## Bos taurus Mitogen-activated protein kinase kinase kinase 20 (MAP3K20)

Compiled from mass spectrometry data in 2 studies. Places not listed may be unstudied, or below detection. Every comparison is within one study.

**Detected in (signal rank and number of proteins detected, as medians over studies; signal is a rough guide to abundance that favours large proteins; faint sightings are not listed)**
  rumen epithelium [#1800 of 3000 (1 study)]

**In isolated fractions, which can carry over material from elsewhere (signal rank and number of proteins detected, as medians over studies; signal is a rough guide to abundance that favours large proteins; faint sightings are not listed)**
  endometrium, decellularized extracellular matrix [#480 of 1900 (1 study)]
  oviduct, decellularized extracellular matrix [#580 of 2500 (1 study)]
  ovarian medulla, decellularized extracellular matrix [#580 of 2200 (1 study)]